# RANBP2, E3 SUMO-protein ligase RanBP2, Homo sapiens (entries 1 to 250 of 1253)

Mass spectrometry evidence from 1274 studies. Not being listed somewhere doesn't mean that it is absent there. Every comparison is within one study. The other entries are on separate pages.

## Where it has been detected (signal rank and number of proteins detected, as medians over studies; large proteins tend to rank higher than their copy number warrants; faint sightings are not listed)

testis  #18 of 5700 (1 study)
embryoid bodies  #21 of 7200 (1 study)
NCI-H929 cells  #25 of 8500 (1 study)
LM2 cells  #29 of 7400 (1 study)
NALM-6 cells  #36 of 8100 (1 study)
OCI-Ly1 cells  #38 of 7900 (1 study)
fibroblasts (Homo sapiens with Human betaherpesvirus 5)  #37 of 6900 (1 study)
JJN-3 cells  #44 of 8400 (1 study)
RC-K8 cells  #44 of 7800 (1 study)
GSC456 glioblastoma stem cells  #44 of 7000 (1 study)
renal proximal tubular epithelial cells (Homo sapiens with BK polyomavirus)  #49 of 7500 (1 study)
HaCaT cells (Homo sapiens with Human alphaherpesvirus 1)  #43 of 5800 (1 study)
naive pluripotent stem cells  #38 of 4300 (1 study)
renal proximal tubular epithelial cells  #51 of 7500 (1 study)
urothelial cells (Homo sapiens with BK polyomavirus)  #51 of 7500 (1 study)
urothelial cells  #54 of 7500 (1 study)
HFFF-TERT fibroblasts (Homo sapiens with Human betaherpesvirus 5)  #56 of 7000 (2 studies, 50 to 62)
NCI-H1568 cells  #58 of 7200 (1 study)
LNCaP AI cells  #59 of 6700 (1 study)
KBM-7 cells  #63 of 7500 (1 study)
fibroblasts (Homo sapiens with Murine respirovirus)  #64 of 7300 (1 study)
K029A cells  #61 of 6600 (1 study)
TEX cells  #63 of 6800 (1 study)
A549 cells (Homo sapiens with Simian adenovirus Y25 with Severe acute respiratory syndrome coronavirus 2)  #63 of 6400 (1 study)
MEL202 R625G-DEG cells  #71 of 7900 (1 study)
MCF7 and T47D cells  #70 of 7400 (1 study)
MDA-MB-231-LM2 cells  #61 of 5600 (1 study)
BT-20 cells  #74 of 8100 (1 study)
THP-1 macrophages (Homo sapiens with Vaccinia virus)  #70 of 7200 (1 study)
urothelial tumoroids  #51 of 3800 (1 study)
giant cell tumor of bone cells  #71 of 7000 (1 study)
D283 Med cells  #84 of 9600 (1 study)
metastatic pancreatic ductal adenocarcinoma tumor  #72 of 7000 (1 study)
A-498 cells  #77 of 7400 (1 study)
cultured breast cell line  #75 of 6900 (1 study)
A549-hACE2 cells (Homo sapiens with Severe acute respiratory syndrome coronavirus 2)  #76 of 6700 (1 study)
ovarian clear cell carcinoma cells  #73 of 6100 (1 study)
A549-hACE2 cells  #78 of 6700 (1 study)
iPSC-derived neuronal cells  #85 of 7600 (1 study)
osteosarcoma cells  #85 of 7100 (1 study)
iPSC-derived retinal pigment epithelium  #91 of 7600 (1 study)
iPSC-derived neural cells  #98 of 8300 (1 study)
SNU-C5 cells (Homo sapiens with Escherichia coli)  #100 of 9100 (1 study)
SNU-C5 cells  #100 of 8000 (1 study)
N/TERT-1 keratinocytes  #96 of 6900 (1 study)
1BR3-hTERT cells  #100 of 7400 (1 study)
tumor  #97 of 6200 (1 study)
pleura  #94 of 5500 (1 study)
GP2d cells  #100 of 6200 (1 study)
stem cell-derived cerebral organoids  #100 of 5600 (1 study)
VM-Cub-1 cells  #67 of 2400 (1 study)
peripheral blood mononuclear cells  #110 of 5900 (5 studies, 100 to 3000)
acute myeloid leukemia cells  #93 of 4300 (1 study)
fibroblasts (Homo sapiens with human cytomegalovirus)  #120 of 6600 (1 study)
luminal progenitor cells  #110 of 5800 (1 study)
HFFF2 cells (Homo sapiens with Human betaherpesvirus 5)  #120 of 6800 (1 study)
A549 cells (Homo sapiens with Human adenovirus C serotype 5)  #120 of 5600 (1 study)
SF188 cells  #82 of 2800 (1 study)
head and neck squamous cell carcinoma tumor  #150 of 9200 (1 study)
Hep3B2.1-7 cells  #130 of 6600 (1 study)
HFFF-TERT fibroblasts  #140 of 6900 (2 studies, 74 to 200)
HFFF-TERT fibroblasts (Homo sapiens with Vaccinia virus)  #140 of 6900 (2 studies, 82 to 200)
trophoblast stem cells  #120 of 4400 (1 study)
MRC-5 cells (Homo sapiens with Simian adenovirus Y25 with Severe acute respiratory syndrome coronavirus 2)  #140 of 5900 (1 study)
embryonic stem cells  #150 of 7100 (6 studies, 17 to 1800)
TIG-3 cells  #150 of 6700 (1 study)
retinal pigment epithelium  #160 of 7100 (1 study)
HBLAK cells  #91 of 2400 (1 study)
cervical squamous cell carcinoma cells  #150 of 6300 (1 study)
T2 cells  #130 of 4700 (1 study)
Huh7 cells (Homo sapiens with MERS coronavirus)  #160 of 6900 (1 study)
HCCLM3 cells  #150 of 5800 (1 study)
urothelial tumor cells  #120 of 3700 (1 study)
mesangial cells  #160 of 6800 (1 study)
293T cells (Homo sapiens with Severe acute respiratory syndrome coronavirus 2)  #170 of 7600 (1 study)
iPS cells  #120 of 3400 (5 studies, 76 to 1300)
KMS-34 cells  #140 of 4700 (1 study)
SW480 and SW620 cells  #130 of 3700 (1 study)
SNU-423 cells  #180 of 6600 (1 study)
SW1710 cells  #110 of 2500 (1 study)
AC16 cells (Homo sapiens with Severe acute respiratory syndrome coronavirus 2)  #150 of 4400 (1 study)
Ewing sarcoma xenograft tumors (Homo sapiens with Mus musculus)  #170 of 5600 (1 study)
endothelial cells  #160 of 4300 (1 study)
Huh7 cells (Homo sapiens with Severe acute respiratory syndrome coronavirus 2)  #190 of 5900 (2 studies, 170 to 200)
KM12L4a cells  #180 of 5600 (1 study)
SCC13 cells  #160 of 4400 (1 study)
nasal mucosa  #160 of 4000 (1 study)
Hs 578T cells  #190 of 5600 (2 studies, 120 to 260)
CHME3 cells  #160 of 3800 (1 study)
MOLT-4 cells  #190 of 5600 (2 studies, 98 to 280)
HFFF-TERT fibroblasts (Homo sapiens with human cytomegalovirus)  #200 of 5800 (1 study)
RH36 cells  #170 of 4300 (1 study)
cancer cell lines  #220 of 6900 (2 studies, 200 to 240)
Huh7 cells (Homo sapiens with SARS coronavirus)  #210 of 6500 (1 study)
Panc 10.05 cells  #200 of 5500 (1 study)
osteoblasts  #230 of 7100 (1 study)
kidney tubular epithelial cells  #260 of 9200 (1 study)
bladder cancer cell lines  #190 of 4900 (1 study)
CD4+CCR6+ T cells  #190 of 5000 (1 study)
SK-N-SH cells (Homo sapiens with Severe acute respiratory syndrome coronavirus 2)  #190 of 4600 (1 study)
HFFF2 cells  #230 of 6700 (1 study)
CD34+ hematopoietic stem/progenitor cells  #240 of 7000 (1 study)
lymphoblastoid cells  #170 of 3600 (2 studies, 57 to 290)
pancreatic neuroendocrine neoplasm  #250 of 7000 (1 study)
KYSE-270 cells  #280 of 8300 (1 study)
Kasumi-1 cells  #210 of 4500 (3 studies, 100 to 540)
NCM460 cells  #120 of 1300 (1 study)
LS180 cells  #340 of 11000 (1 study)
HK-2 cells (Homo sapiens with Severe acute respiratory syndrome coronavirus 2)  #220 of 4300 (1 study)
iPSC-derived astrocytes (Homo sapiens with JC polyomavirus)  #300 of 7600 (1 study)
ARPE-19 cells  #280 of 6600 (2 studies, 99 to 460)
HLE-B3 cells  #240 of 4600 (1 study)
SU.86.86 cells  #310 of 7900 (1 study)
1321N1 cells  #370 of 11000 (1 study)
PLB-985 cells  #270 of 5900 (1 study)
Caco-2 cells (Homo sapiens with Severe acute respiratory syndrome coronavirus 2)  #260 of 5100 (4 studies, 110 to 540)
BT-549 cells  #290 of 5900 (4 studies, 64 to 1200)
synovial membrane  #310 of 7000 (1 study)
Patu-T cells  #200 of 2800 (1 study)
TT cells  #340 of 8100 (1 study)
ML-2 cells  #300 of 5800 (1 study)
tumor interstitial fluid  #190 of 2200 (1 study)
SIG-M5 cells  #310 of 5800 (1 study)
LM3 cells  #310 of 5300 (1 study)
SKM-1 cells  #330 of 6000 (1 study)
U1 cells (Homo sapiens with Human immunodeficiency virus 1)  #340 of 6400 (1 study)
RS4;11 cells  #330 of 5800 (1 study)
gastric cancer cell lines  #380 of 7500 (1 study)
OCI-AML5 cells  #330 of 5900 (1 study)
RT-112 cells  #220 of 2600 (1 study)
SUIT-2.028 cells  #180 of 1700 (1 study)
cultured cancer cells  #400 of 8300 (1 study)
Burkitt lymphoma tumor  #310 of 4900 (1 study)
ME-1 cells  #340 of 5800 (1 study)
H9 embryonic stem cells  #300 of 4600 (1 study)
prostate tumor orthograft (Homo sapiens with Mus musculus)  #240 of 3000 (1 study)
tumor pericytes  #340 of 5600 (1 study)
SD-1 cells  #340 of 5700 (1 study)
MDA-MB-468 cells  #360 of 6200 (4 studies, 47 to 1100)
KG-1 cells  #350 of 6000 (1 study)
HEL92.1.7 cells  #350 of 5800 (1 study)
Flp-In T-REx 293 cells  #420 of 8300 (1 study)
SET-2 cells  #360 of 5900 (1 study)
MM6 cells  #360 of 5900 (1 study)
SK-N-BE(2) cells (Homo sapiens with Human alphaherpesvirus 3)  #350 of 5600 (1 study)
EOL-1 cells  #360 of 5900 (1 study)
Mono-Mac-6 cells  #370 of 6000 (1 study)
SW1990 cells  #400 of 7000 (1 study)
COR-L24 cells  #450 of 8500 (1 study)
iPSC-derived cardiac cells  #400 of 6800 (1 study)
Expi293F cells  #280 of 3400 (1 study)
KG-1a cells  #380 of 6000 (1 study)
HEK293T cells (Homo sapiens with Severe acute respiratory syndrome coronavirus 2)  #360 of 5200 (1 study)
valve interstitial cells  #440 of 7600 (1 study)
iPSC-derived cardioids  #340 of 4600 (1 study)
astrocytes (Homo sapiens with Human immunodeficiency virus 1 with Severe acute respiratory syndrome coronavirus 2)  #380 of 5600 (1 study)
memory T cells  #380 of 5500 (1 study)
MM.1S cells  #380 of 5400 (7 studies, 26 to 1800)
SK-N-SH cells  #300 of 3300 (1 study)
mammary xenograft tumor (Homo sapiens with Mus musculus)  #470 of 8100 (1 study)
UT-7 cells  #400 of 5900 (1 study)
C-28/I2 cells  #330 of 3800 (1 study)
T-ALL cells  #370 of 4800 (2 studies, 150 to 590)
SK-MEL-28 cells  #450 of 7000 (2 studies, 410 to 490)
HCT116 cells  #390 of 5400 (32 studies, middle half 260 to 630)
HSMM-C3 cells  #350 of 4100 (1 study)
SCaBER cells  #400 of 5400 (1 study)
MD55A3 cells  #480 of 7700 (1 study)
DKFZ-BT66 cells  #420 of 5700 (1 study)
low-grade serous ovarian carcinoma cell lines  #410 of 5500 (1 study)
mesenchymal stem cells  #440 of 6300 (3 studies, 390 to 1600)
PL-21 cells  #430 of 5700 (1 study)
U937 cells  #420 of 5400 (6 studies, 87 to 840)
OECM-1 cells  #490 of 6700 (1 study)
LS1034 cells  #530 of 7900 (1 study)
293T cells  #440 of 5400 (2 studies, 170 to 710)
MRC-5 cells  #420 of 4700 (2 studies, 150 to 680)
DKFZ-BT40 cells  #460 of 5600 (1 study)
differentiated neural progenitor cells  #480 of 5900 (1 study)
UPMD2 cells  #350 of 3200 (1 study)
SK-N-SH cells (Homo sapiens with Japanese encephalitis virus)  #350 of 3200 (1 study)
GAMG cells  #520 of 7000 (2 studies, 440 to 610)
RKO cells  #460 of 5200 (9 studies, middle half 260 to 550)
induced pluripotent stem cells  #530 of 7000 (20 studies, middle half 260 to 870)
pericytes  #510 of 6500 (1 study)
astrocytes (Homo sapiens with Severe acute respiratory syndrome coronavirus 2)  #470 of 5600 (1 study)
ERα-CALUX cells  #440 of 4700 (1 study)
pericytes (Homo sapiens with Severe acute respiratory syndrome coronavirus 2)  #510 of 6500 (1 study)
pericytes (Homo sapiens with Human immunodeficiency virus 1 with Severe acute respiratory syndrome coronavirus 2)  #520 of 6500 (1 study)
naive T cells  #480 of 5400 (1 study)
HPNE cells  #460 of 4900 (1 study)
A549-ACE2 cells (Homo sapiens with Severe acute respiratory syndrome coronavirus 2)  #500 of 5700 (3 studies, 130 to 840)
451Lu cells  #420 of 4000 (1 study)
lentoid bodies  #620 of 8700 (1 study)
A549 cells (Homo sapiens with Influenza A virus)  #560 of 7100 (4 studies, 180 to 830)
1411H cells  #310 of 2100 (1 study)
A549-ACE2 cells  #510 of 5700 (3 studies, 110 to 810)
iPSC-derived myoblasts  #510 of 5700 (1 study)
hTERT RPE-1 cells  #570 of 7100 (3 studies, 150 to 1800)
SKOV3-IP1 cells  #540 of 6300 (1 study)
A673 cells  #520 of 5900 (2 studies, 180 to 850)
ovarian carcinoma  #450 of 4400 (1 study)
SK-N-SH cells (Homo sapiens with West Nile virus)  #380 of 3200 (1 study)
SiHa cells (Homo sapiens with Human papillomavirus type 16)  #430 of 3900 (1 study)
WM239A cells  #580 of 7200 (1 study)
peripheral blood leukemia cells  #520 of 5600 (3 studies, 500 to 590)
OCI-AML2 cells  #500 of 5200 (2 studies, 330 to 680)
PeTa cells  #420 of 3700 (1 study)
RERF-LC-KJ cells  #400 of 3300 (1 study)
WaGa cells (Homo sapiens with Merkel cell polyomavirus)  #460 of 4200 (1 study)
A549 cells (Homo sapiens with Influenza B virus)  #520 of 5300 (1 study)
peripheral blood leukocytes  #460 of 4100 (1 study)
melanoma  #620 of 7300 (3 studies, 490 to 3000)
Ewing sarcoma cells  #620 of 7300 (1 study)
AML blasts  #560 of 5800 (2 studies, 550 to 570)
NB4 cells  #520 of 4900 (2 studies, 250 to 780)
HaCaT cells  #520 of 4900 (6 studies, 36 to 1800)
Mast97 cells  #700 of 8700 (1 study)
neural stem cells  #690 of 8400 (2 studies, 620 to 760)
THP-1 cells (Homo sapiens with Semliki Forest virus)  #530 of 4900 (1 study)
SEM cells  #690 of 8100 (1 study)
U2OS cells  #540 of 5000 (19 studies, middle half 350 to 1300)
kidney tubulointerstitium  #640 of 6800 (1 study)
OKF6/TERT1 cells  #500 of 4100 (1 study)
PC-3 cells  #560 of 5200 (9 studies, middle half 510 to 1500)
MKL-1 cells (Homo sapiens with Merkel cell polyomavirus)  #490 of 3900 (1 study)
liver sinusoidal endothelial cells  #650 of 6800 (1 study)
ChiPS4 cells  #490 of 3900 (1 study)
HL-60 cells  #540 of 4600 (6 studies, 71 to 1700)
UM-UC-3 cells  #510 of 4100 (2 studies, 200 to 820)
SW48 cells  #460 of 3400 (1 study)
H1792 cells  #430 of 2900 (1 study)
MDA-MB-435 cells  #360 of 2000 (1 study)
fibroblasts  #670 of 6800 (5 studies, 63 to 2300)
placental villi  #460 of 3200 (1 study)
peripheral blood AML blasts  #600 of 5500 (1 study)
NT2-D1 cells  #570 of 4800 (1 study)
HPAC cells  #530 of 4300 (2 studies, 190 to 880)
PNT1A cells  #600 of 5300 (1 study)
KM12SM cells  #680 of 6700 (1 study)
mammary epithelial and breast cancer cell lines  #550 of 4300 (1 study)
chronic lymphocytic leukemia cells  #540 of 4000 (2 studies, 22 to 1100)
RD cells (Homo sapiens with Enterovirus A71)  #430 of 2600 (1 study)
placental villi (Homo sapiens with Zika virus)  #480 of 3200 (1 study)
HAP1 cells  #720 of 7000 (10 studies, middle half 85 to 1100)
A549 cells  #680 of 6200 (29 studies, middle half 260 to 1100)
KM12 cells  #640 of 5500 (2 studies, 210 to 1100)
BJ-5ta cells  #690 of 6400 (1 study)
myospheres  #430 of 2500 (1 study)
MAST109 cells  #810 of 8700 (1 study)